## DE-cadherin (shg), Drosophila melanogaster [Q24298]

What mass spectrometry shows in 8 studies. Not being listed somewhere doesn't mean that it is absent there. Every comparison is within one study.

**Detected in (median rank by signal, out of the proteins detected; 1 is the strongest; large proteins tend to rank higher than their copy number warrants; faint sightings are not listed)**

  head [rank 1800 of 5300 (3 studies, 1300 to 1900)]
  prepupa [rank 2400 of 6900 (1 study)]
  testis [rank 3200 of 5700 (1 study)]
  larva [rank 3100 of 5100 (2 studies, 2800 to 3400)]

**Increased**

  midguts of w1118 Drosophila melanogaster animals | 0 h RPF vs -4 h RPF | 1.8× (n=4)
  midguts of w1118 Drosophila melanogaster animals | +2 h RPF vs 0 h RPF | 1.7× (n=4)

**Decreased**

  dissected guts of adult female Drosophila melanogaster | P. entomophila infection (16 h) vs uninfected | 1.6× (n=5)